**Homo sapiens Sialic acid-binding Ig-like lectin 15 (SIGLEC15) [Q6ZMC9]**

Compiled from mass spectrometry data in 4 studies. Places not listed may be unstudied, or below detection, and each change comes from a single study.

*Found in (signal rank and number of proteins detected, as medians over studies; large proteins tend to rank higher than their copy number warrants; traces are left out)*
- Ewing sarcoma cells | #2900 of 7300 (1 study)
- SNU-423 cells | #3900 of 6600 (1 study)
- Hep3B2.1-7 cells | #4400 of 6600 (1 study)

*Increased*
- human HT-1080 fibrosarcoma cells | RSL3 vs vehicle (DMSO) | 1.4x (n=3)
- human monocyte-derived M0 macrophages differentiated in culture with M-CSF | extracellular ORF8 (48 h) vs mock | 2.3x (n=3)